LOC123166769 (Glutaredoxin-dependent peroxiredoxin) in Triticum aestivum

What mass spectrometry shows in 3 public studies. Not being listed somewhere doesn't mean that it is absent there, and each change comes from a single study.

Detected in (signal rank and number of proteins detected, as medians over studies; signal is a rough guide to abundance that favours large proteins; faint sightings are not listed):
root	rank 1900 of 6100 (1 study)
leaf	rank 2900 of 4100 (1 study)

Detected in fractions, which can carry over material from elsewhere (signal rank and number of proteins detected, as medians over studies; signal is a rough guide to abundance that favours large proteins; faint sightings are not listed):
grain flour, albumin/globulin extract	rank 52 of 430 (1 study)

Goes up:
leaves of hydroponically grown wheat seedlings (cultivar Leningradskaya 6) | drought (20% PEG-6000, 8 days) vs control | 1.9-fold (n=3)